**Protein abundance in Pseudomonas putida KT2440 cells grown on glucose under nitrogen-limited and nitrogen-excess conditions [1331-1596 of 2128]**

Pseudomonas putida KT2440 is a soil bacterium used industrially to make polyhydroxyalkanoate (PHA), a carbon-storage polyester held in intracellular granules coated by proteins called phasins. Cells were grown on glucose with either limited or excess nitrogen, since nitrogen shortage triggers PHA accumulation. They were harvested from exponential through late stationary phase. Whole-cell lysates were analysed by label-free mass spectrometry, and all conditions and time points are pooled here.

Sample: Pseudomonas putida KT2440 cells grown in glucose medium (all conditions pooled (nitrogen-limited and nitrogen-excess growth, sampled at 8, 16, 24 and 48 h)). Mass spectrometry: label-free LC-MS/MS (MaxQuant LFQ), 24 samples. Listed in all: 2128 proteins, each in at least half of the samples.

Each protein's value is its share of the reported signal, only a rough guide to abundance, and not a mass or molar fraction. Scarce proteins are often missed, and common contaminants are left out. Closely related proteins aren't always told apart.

Rank	Gene	Protein id	Description	Amount (ppm)	Detected in
1331	PP_1795	Q88LY1	Uncharacterized protein	52	23/24
1332	phaB	Q88D24	Poly(3-hydroxyalkanoate) depolymerase	52	21/24
1333	PP_4669	Q88DZ9	OmpA family protein	52	24/24
1334	glpK	Q88NX8	Glycerol kinase	52	24/24
1335	PP_3536	Q88H29	Uncharacterized protein	52	24/24
1336	eutB	Q88QF1	Ethanolamine ammonia-lyase, alpha-subunit	52	24/24
1337	PP_4562	Q88EA4	Uncharacterized protein	52	24/24
1338	cioA	Q88E17	Ubiquinol oxidase subunit I, cyanide insensitive	52	22/24
1339	lipB	Q88DM4	Octanoyltransferase	52	23/24
1340	phoU	Q88C58	Phosphate-specific transport system accessory protein PhoU	52	24/24
1341	PP_0971	Q88P82	SnoaL-like domain-containing protein	52	24/24
1342	rffE	Q88LW6	UDP-N-acetylglucosamine-2-epimerase	51	20/24
1343	PP_0408	Q88QT0	Hydrolase or acyltransferase	51	23/24
1344	PP_4821	Q88DK4	DNA-binding protein Fis	51	23/24
1345	fliM	Q88EU5	Flagellar motor switch protein FliM	51	24/24
1346	copA-II	Q88C03	Copper resistance protein A	51	24/24
1347	rsmI	Q88N86	Ribosomal RNA small subunit methyltransferase I	51	24/24
1348	folE1	Q88LV4	GTP cyclohydrolase 1 1	51	22/24
1349	trpD	Q88QR7	Anthranilate phosphoribosyltransferase	51	21/24
1350	PP_5710	A0A140FWR3	Lipoprotein	51	24/24
1351	PP_2536	Q88JW1	Glutathione S-transferase family protein	50	24/24
1352	PP_1289	Q88NC3	UPF0246 protein PP_1289	50	24/24
1353	creA	Q88GQ1	Creatinase	50	24/24
1354	PP_3421	Q88HD9	Sensor histidine kinase	50	18/24
1355	pucL	Q88F12	2-oxo-4-hydroxy-4-carboxy-5-ureidoimidazoline decarboxylase	50	24/24
1356	yeaE	Q88I81	Methylglyoxal reductase	50	24/24
1357	prfA	Q88PW5	Peptide chain release factor 1	50	24/24
1358	dedD	Q88LD7	Putative cell division protein	50	23/24
1359	PP_2182	Q88KV7	RNA chaperone ProQ	50	24/24
1360	moeA	Q88L14	Molybdenum::molybdopterin ligase	49	24/24
1361	sbcC	Q88LB1	Exonuclease SbcC	49	23/24
1362	PP_4177	Q88FC1	Pirin family protein	49	24/24
1363	PP_5651	A0A140FWK1	Uncharacterized protein	49	24/24
1364	coq7	Q88QR1	3-demethoxyubiquinol 3-hydroxylase	49	24/24
1365	PP_3107	Q88I92	DUF1795 domain-containing protein	49	24/24
1366	PP_2449	Q88K43	SPOR domain-containing protein	49	22/24
1367	rimM	Q88MV5	Ribosome maturation factor RimM	49	24/24
1368	gltR-II	Q88P41	DNA-binding response regulator	49	24/24
1369	PP_4363	Q88EU0	Sensor histidine kinase/response regulator	49	23/24
1370	yliI	Q88KU1	Aldose sugar dehydrogenase	49	20/24
1371	PP_4629	Q88E39	Sensory box protein	49	24/24
1372	PP_1644	Q88MC9	NAD(P)H dehydrogenase (Quinone)	49	24/24
1373	dut	Q88C95	Deoxyuridine 5'-triphosphate nucleotidohydrolase	48	24/24
1374	PP_1397	Q88N19	Uncharacterized protein	48	24/24
1375	phoB	Q88C63	Two-component system DNA-binding transcriptional dual response regulator PhoB	48	23/24
1376	visC	Q88CI4	Putative oxidoreductase involved in anerobic synthesis of ubiquinone, FAD/NAD(P)-binding domain	48	24/24
1377	prmA	Q88DK7	Ribosomal protein L11 methyltransferase	48	24/24
1378	PP_4070	Q88FL9	RNA polymerase subunit sigma-70	48	24/24
1379	dbpA	Q88D75	ATP-dependent RNA helicase, specific for 23S rRNA	48	24/24
1380	PP_0866	Q88PI4	Putative Transmembrane sensor	48	18/24
1381	PP_2018	Q88LB7	BNR domain protein	48	24/24
1382	had	Q88CF0	Putative (S)-2-haloacid dehalogenase	48	24/24
1383	purE	Q88C47	N5-carboxyaminoimidazole ribonucleotide mutase	48	23/24
1384	selD	P59392	Selenide, water dikinase	48	24/24
1385	PP_0512	Q88QI1	Lipoprotein	48	22/24
1386	nudC	Q88FQ8	NAD-capped RNA hydrolase NudC	48	24/24
1387	PP_5229	Q88CF2	DUF484 family protein	48	24/24
1388	PP_3546	Q88H19	Sensory box histidine kinase/response regulator	47	24/24
1389	nudF	Q88DA8	ADP-ribose/sugar pyrophosphatase	47	22/24
1390	PP_0180	Q88RF0	Putative cytochrome c family protein	47	21/24
1391	yjdM	Q88Q12	Uncharacterized protein	47	24/24
1392	PP_5648	A0A140FWK0	Lipoprotein	47	24/24
1393	hutC	Q88CZ4	Histidine utilization repressor	47	20/24
1394	dppB	Q88PG9	Dipeptide ABC transporter-putative membrane subunit	47	23/24
1395	czcR-I	Q88RV0	Two component heavy metal response regulator	46	23/24
1396	dctD-II	Q88NY7	C4-dicarboxylate transport transcriptional regulatory protein	46	24/24
1397	PP_3602	Q88GW5	2,5-dioxovalerate dehydrogenase	46	24/24
1398	pxpA2	Q88E89	5-oxoprolinase subunit A 2	46	24/24
1399	rhlB	Q88NB7	ATP-dependent RNA helicase RhlB	46	24/24
1400	PP_5677	A0A140FWM9	Uncharacterized protein	46	24/24
1401	PP_0802	Q88PP6	Putative chemotaxis protein	46	24/24
1402	PP_2019	Q88LB6	Putative multidrug efflux transporter, RND family	46	24/24
1403	PP_4949	Q88D78	Putative peptidase, TldD/PmbA family	46	23/24
1404	PP_2165	Q88KX4	Response regulator	46	23/24
1405	atoB	Q88I78	Acetoacetyl CoA-transferase (Subunit B)	46	23/24
1406	colR	Q88PE9	DNA-binding response regulator	46	24/24
1407	PP_1198	Q88NK9	Transcriptional regulator, Cro/CI family (HigA antitoxin like)	46	24/24
1408	PP_2354	Q88KD6	Sensory box histidine kinase/response regulator	45	24/24
1409	PP_2129	Q88L08	MOSC domain-containing protein	45	24/24
1410	PP_0063	Q88RR6	Putative Lipid A biosynthesis lauroyl acyltransferase	45	24/24
1411	envZ	Q88R86	Osmolarity sensor protein EnvZ	45	24/24
1412	yffB	Q88MP0	Putative glutathione-dependent thiol reductase	45	23/24
1413	PP_1262	Q88NF0	LysR family transcriptional regulator	45	22/24
1414	PP_5273	Q88CA8	Putative Oxidoreductase	45	24/24
1415	folC	Q88LD8	Folypolyglutamate synthase/dihydrofolate synthase	45	24/24
1416	kefA	Q88CW3	Mechanosensitive channel protein, intermediate (Smaller, MscS-like) conductance, K+ efflux	45	24/24
1417	allE	Q88H35	Putative S-ureidoglycine aminohydrolase	45	24/24
1418	PP_1236	Q88NH3	Putative Glycine cleavage system transcriptional repressor	45	23/24
1419	pepP	Q88CI1	Proline aminopeptidase P II	45	24/24
1420	PP_0308	Q88R26	Putative dipeptidase	45	24/24
1421	PP_0159	Q88RH1	Putative CoA-transferase family III	45	24/24
1422	PP_0183	Q88RE7	Glutathione S-transferase	45	24/24
1423	yacG	Q88Q66	DNA gyrase inhibitor YacG	45	23/24
1424	PP_1359	Q88N57	Membrane protein FxsA	45	24/24
1425	pstB2	Q88C57	Phosphate import ATP-binding protein PstB 2	45	21/24
1426	PP_1519	Q88MQ1	Putative Lipoprotein	45	19/24
1427	metXS	Q88CT3	Homoserine O-succinyltransferase	45	24/24
1428	lrp	Q88CB0	DNA-binding transcriptional dual regulator, leucine-binding	45	24/24
1429	PP_0907	Q88PE3	RND efflux membrane fusion protein-related protein	44	21/24
1430	secG	A0A140FWQ9	Sec translocation complex-SecG subunit	44	24/24
1431	PP_3133	Q88I68	Putative Oxidoreductase	44	24/24
1432	PP_0544	Q88QF0	Ethanolamine transporter	44	16/24
1433	ydiJ	Q88EH0	D-2-hydroxyglutarate dehydrogenase	44	24/24
1434	coaE	Q88Q65	Dephospho-CoA kinase	44	24/24
1435	PP_5147	Q88CN3	Hydrolase, haloacid dehalogenase-like family	44	23/24
1436	nfnB	Q88K59	6,7-dihydropteridine reductase	43	24/24
1437	PP_4503	Q88EG2	DNA-binding response regulator	43	24/24
1438	ftsE	Q88CS0	Cytokinetic ring ABC transporter-like subunit-ATP-binding subunit	43	20/24
1439	PP_3406	Q88HF3	Acetyltransferase, GNAT family	43	21/24
1440	PP_1526	Q88MP4	Putative Beta-(1-3)-glucosyl transferase	43	24/24
1441	PP_4535	Q88ED0	DUF3732 domain-containing protein	43	23/24
1442	PP_1806	Q88LX1	Arabinose 5-phosphate isomerase	43	24/24
1443	PP_1504	Q88MR5	Pilin assembly protein	42	21/24
1444	dapE	Q88MP5	Succinyl-diaminopimelate desuccinylase	42	24/24
1445	rsgA	Q88DC4	Small ribosomal subunit biogenesis GTPase RsgA	42	24/24
1446	xseB	Q88QG5	Exodeoxyribonuclease 7 small subunit	42	21/24
1447	PP_4561	Q88EA5	UPF0337 protein PP_4561	42	15/24
1448	PP_2166	Q88KX3	Anti-anti-sigma factor	42	24/24
1449	PP_4906	Q88DC1	HDOD domain-containing protein	42	23/24
1450	pstS	Q88JJ3	Phosphate-binding protein PstS	42	24/24
1451	PP_2359	Q88KD1	Putative Type 1 pili subunit CsuA/B protein	42	23/24
1452	lexA1	P0A153	LexA repressor 1	42	24/24
1453	PP_1191	Q88NL6	S4 domain protein	42	24/24
1454	ybiT	Q88IR3	Putative ATP-binding component of a transport system	42	24/24
1455	PP_2943	Q88IQ6	Putative Cytochrome c551 peroxidase	42	23/24
1456	dnaEA	Q88MG5	DNA-directed DNA polymerase	42	22/24
1457	PP_2573	Q88JS5	VOC domain-containing protein	42	21/24
1458	tolQ	Q88NI8	Tol-Pal system protein TolQ	42	23/24
1459	ubiB	A0A140FWS4	Probable protein kinase UbiB	42	24/24
1460	glnQ	Q88D07	Glutamine transport ATP-binding protein GlnQ	42	24/24
1461	PP_2583	Q88JR6	Acetyltransferase, GNAT family	41	24/24
1462	dnaB	Q88DF2	Replicative DNA helicase	41	23/24
1463	gbcA	Q88R19	Putative glycine-betaine dioxygenase subunit	41	24/24
1464	PP_4314	Q88EY6	CENP-V/GFA domain-containing protein	41	24/24
1465	PP_0182	Q88RE8	Uncharacterized protein	41	22/24
1466	PP_1202	Q88NK5	Putative enzyme involved in modification of phospholipids	41	22/24
1467	PP_3706	Q88GL5	ATP-grasp fold RimK-type domain-containing protein	41	23/24
1468	PP_1792	Q88LY4	Glycosyl transferase, group 2 family protein	41	23/24
1469	dctD-III	Q88N15	C4-dicarboxylate transport transcriptional regulatory protein	41	22/24
1470	rluD	A0A140FVZ6	Pseudouridine synthase	41	23/24
1471	PP_1721	Q88M53	Putative phosphoserine phosphatase	41	23/24
1472	PP_3834	Q88G91	non-specific serine/threonine protein kinase	41	21/24
1473	ccoO-II	Q88F43	Cytochrome c oxidase subunit, cbb3-type	41	23/24
1474	PP_0891	Q88PF9	Lipid/polyisoprenoid-binding YceI-like domain-containing protein	41	24/24
1475	hemF	Q88RQ6	Oxygen-dependent coproporphyrinogen-III oxidase	41	24/24
1476	rbsK	Q88K34	Ribokinase	41	24/24
1477	PP_1056	Q88NZ7	Putative Iron-chelator utilization protein	41	24/24
1478	lipA	Q88DM5	Lipoyl synthase	41	24/24
1479	cysH	Q88KG2	Phosphoadenosine phosphosulfate reductase	40	24/24
1480	PP_1154	Q88NQ1	Sensory box protein	40	21/24
1481	PP_3361	Q88HJ5	Putative aminotransferase	40	24/24
1482	lepB	Q88MY6	Signal peptidase I	40	24/24
1483	PP_1274	Q88ND8	Oxidoreductase, short-chain dehydrogenase/reductase family	40	24/24
1484	tsaC	Q88RQ9	Threonylcarbamoyl-AMP synthase	40	24/24
1485	ftsB	Q88MF8	Cell division protein FtsB	40	24/24
1486	PP_5210	Q88CH1	Alcohol dehydrogenase, zinc-containing	40	24/24
1487	PP_1152	Q88NQ3	Putative membrane fusion efflux protein	40	20/24
1488	hflX	Q88DD4	GTPase HflX	40	23/24
1489	PP_2853	Q88IZ6	Transporter	40	24/24
1490	PP_4515	Q88EF0	Transcriptional regulator, MarR family	40	24/24
1491	PP_0367	Q88QW7	Pyrroloquinoline quinone biosynthesis protein PqqE	40	23/24
1492	PP_0120	Q88RK9	Putative zinc ABC transporter	40	24/24
1493	PP_5721	A0A140FWS6	TIGR02449 family protein	40	23/24
1494	PP_5160	Q88CM0	DUF2059 domain-containing protein	40	23/24
1495	pet	Q88I17	Aminopyrimidine aminohydrolase	39	22/24
1496	PP_4950	Q88D77	Metalloprotease TldD/E C-terminal domain-containing protein	39	23/24
1497	PP_1910	Q88LM0	Large ribosomal RNA subunit accumulation protein YceD	39	16/24
1498	ttcA	Q88MD2	tRNA-cytidine(32) 2-sulfurtransferase	39	24/24
1499	PP_1353	Q88N63	Small-conductance mechanosensitive channel	39	23/24
1500	pqqB	Q88QV5	Coenzyme PQQ synthesis protein B	39	21/24
1501	PP_0064	Q88RR5	Uncharacterized protein	39	24/24
1502	PP_1738	Q88M37	Serine/threonine protein kinase	39	24/24
1503	rbsA-I	Q88K37	Ribose ABC transporter-ATP-binding subunit	38	23/24
1504	mltB	Q88DM0	Membrane-bound lytic murein transglycosylase B	38	24/24
1505	PP_5700	A0A140FWQ2	Ribosomal subunit interface protein	38	21/24
1506	PP_0052	Q88RS7	Beta-lactamase domain protein, putative hydrolase	38	24/24
1507	PP_3637	Q88GT1	Putative Sulfonate ABC transporter, ATP-binding protein	38	24/24
1508	hsdS	Q88DS7	Type I restriction-modification system, S subunit	38	23/24
1509	soxD	Q88R10	Sarcosine oxidase subunit delta	38	24/24
1510	rsmA	Q88QT6	Ribosomal RNA small subunit methyltransferase A	38	24/24
1511	truB	A0A140FWQ8	tRNA pseudouridine synthase B	38	24/24
1512	ampC	Q88IX3	Beta-lactamase	38	23/24
1513	PP_0134	Q88RJ5	BON domain-containing protein	38	24/24
1514	dgcA	Q88R24	Putative dimethylglycine dehydrogenase subunit	38	24/24
1515	PP_2356	Q88KD4	Putative Phytochrome family protein	37	24/24
1516	PP_3383	Q88HH5	Gluconate 2-dehydrogenase flavoprotein subunit	37	24/24
1517	lolE	Q88KY3	Lipoprotein releasing system, permease protein	37	24/24
1518	oprI	Q88KG8	Major outer membrane lipoprotein	37	22/24
1519	yadG	Q88LN4	Putative ABC transporter-ATP binding subunit	37	24/24
1520	glnL	Q88CY2	Two-component system sensory histidine kinase/phosphatase GlnL/GlnG	37	22/24
1521	PP_0820	Q88PM9	GCN5-related N-acetyltransferase	37	23/24
1522	lptD	A0A140FVZ0	LPS-assembly protein LptD	37	23/24
1523	PP_3092	Q88IA7	Type IV / VI secretion system DotU domain-containing protein	36	24/24
1524	yciI	Q88EG3	Putative enzyme	36	22/24
1525	livF-II	Q88DG2	High-affinity branched-chain amino acid transport ATP-binding protein	36	23/24
1526	pqqD1	Q88QV7	PqqA binding protein 1	36	24/24
1527	bioH	Q88QX0	Pimeloyl-[acp] methyl ester esterase	36	24/24
1528	cbpM	Q88DH8	Chaperone modulatory protein CbpM	36	24/24
1529	mqsA	Q88F94	Antitoxin of the type II toxin-antitoxin MqsRA system and DNA-binding transcriptional repressor	36	23/24
1530	PP_1487	Q88MT1	Tellurite resistance TerB family protein	36	24/24
1531	cysM	Q88MC0	Cysteine synthase	36	24/24
1532	alkT	Q88C69	Rubredoxin-NAD(+) reductase	36	23/24
1533	ldh	Q88E51	Leucine dehydrogenase	35	19/24
1534	zwf	Q88C32	Glucose-6-phosphate 1-dehydrogenase	35	22/24
1535	PP_2164	Q88KX5	PilZ domain-containing protein	35	16/24
1536	PP_1695	Q88M79	Putative Sodium-solute symporter/sensory box histidine kinase/response regulator	35	24/24
1537	PP_0020	Q88RV9	Uncharacterized protein	35	24/24
1538	PP_2806	Q88J43	Transcriptional regulator, TetR family	35	24/24
1539	PP_0945	Q88PA5	Tetratricopeptide repeat protein	35	21/24
1540	PP_4460	Q88EK2	Transcriptional regulator, LysR family	35	24/24
1541	PP_3094	Q88IA5	Type VI secretion system lipoprotein TssJ	35	22/24
1542	PP_5477	A0A140FW30	Uncharacterized protein	35	23/24
1543	rmlC	Q88R69	dTDP-4-dehydrorhamnose 3,5-epimerase	35	24/24
1544	fdxA	P0A122	Ferredoxin 1	35	16/24
1545	PP_1492	Q88MS6	Sensor histidine kinase/response regulator	35	23/24
1546	murB	Q88LM5	UDP-N-acetylenolpyruvoylglucosamine reductase	35	24/24
1547	psd	Q88DB9	Phosphatidylserine decarboxylase proenzyme	35	23/24
1548	fau	Q88CH8	5-formyltetrahydrofolate cyclo-ligase	35	24/24
1549	PP_0658	Q88Q40	Homocysteine S-methyltransferase family protein	35	23/24
1550	PP_5529	A0A140FW83	Putative epimerase	35	12/24
1551	PP_4458	Q88EK4	Putative Opine ABC transporter, periplasmic binding protein	34	22/24
1552	nadK	Q88LC3	NAD kinase	34	24/24
1553	sdhE	Q88MZ4	FAD assembly factor SdhE	34	24/24
1554	fruK	Q88PQ4	Phosphofructokinase	34	23/24
1555	pth	Q88PX8	Peptidyl-tRNA hydrolase	34	23/24
1556	PP_2002	Q88LD3	Putative enzyme	34	23/24
1557	fliH	Q88ET6	Flagellar assembly protein FliH	34	24/24
1558	PP_3081	Q88IB8	YbhB/YbcL family Raf kinase inhibitor-like protein	34	19/24
1559	PP_0091	Q88RN8	Putative lipoprotein	34	20/24
1560	tauA	Q88RA0	Taurine ABC transporter periplasmic binding subunit	34	19/24
1561	PP_0983	Q88P70	LPS export ABC transporter permease LptG	34	24/24
1562	PP_0163	Q88RG7	Putative transcriptional regulator	34	23/24
1563	ttg2E	Q88P90	Toluene-tolerance protein	34	18/24
1564	PP_3517	Q88H48	DUF2950 domain-containing protein	34	19/24
1565	PP_1631	Q88ME2	AMP nucleosidase	34	23/24
1566	PP_3100	Q88I99	Type VI secretion protein	34	23/24
1567	glpR	Q88NX9	DNA-binding transcriptional repressor-GlpR-glycerol-3-phosphate	34	24/24
1568	PP_0769	Q88PS9	Sensor histidine kinase	33	24/24
1569	pydX	Q88FQ1	NADP-dependent dihydropyrimidine dehydrogenase subunit	33	18/24
1570	allA	P59285	Ureidoglycolate lyase	33	24/24
1571	PP_1794	Q88LY2	DUF4214 domain-containing protein	33	23/24
1572	dnaX	Q88F30	DNA polymerase III subunit gamma/tau	33	24/24
1573	nfrB	Q88HB2	Bacteriophage N4 receptor, inner membrane subunit	33	23/24
1574	queE	Q88NI4	7-carboxy-7-deazaguanine synthase	33	24/24
1575	maa	Q88CL7	Maltose acetyltransferase	33	24/24
1576	PP_2424	Q88K67	RNA 2,3-cyclic phosphodiesterase	32	22/24
1577	aroK	Q88CV1	Shikimate kinase	32	24/24
1578	PP_0353	Q88QY1	Exonuclease	32	19/24
1579	epd	Q88D63	D-erythrose-4-phosphate dehydrogenase	32	24/24
1580	PP_1517	Q88MQ3	RND efflux transporter	32	24/24
1581	PP_2032	Q88LA3	Putative ATPase	32	24/24
1582	PP_4574	Q88E92	VWA domain-containing protein	32	24/24
1583	puuB	Q88K44	Gamma-glutamylputrescine oxidase	32	22/24
1584	PP_3997	Q88FT5	Putative Glycosyl transferase	32	24/24
1585	rsmJ	Q88MQ7	Ribosomal RNA small subunit methyltransferase J	31	23/24
1586	PP_3692	Q88GM9	RecF/RecN/SMC N-terminal domain-containing protein	31	24/24
1587	pilG	Q88D36	Protein PilG	31	23/24
1588	pitB	Q88N43	Phosphate transporter	31	24/24
1589	PP_5212	Q88CG9	Oxidoreductase, iron-sulfur-binding	31	24/24
1590	gpx	Q88LQ5	Glutathione peroxidase	31	23/24
1591	PP_1790	Q88LY6	Putative Acylneuraminate cytidylyltransferase	31	21/24
1592	PP_0695	Q88Q03	Uncharacterized protein	31	22/24
1593	ybgJ	Q88E90	Allophanate hydrolase subunit	31	22/24
1594	PP_5134	Q88CP6	G domain-containing protein	31	23/24
1595	exbB	Q88C77	Biopolymer transport protein ExbB	31	23/24
1596	PP_4260	Q88F39	FixH family protein	31	19/24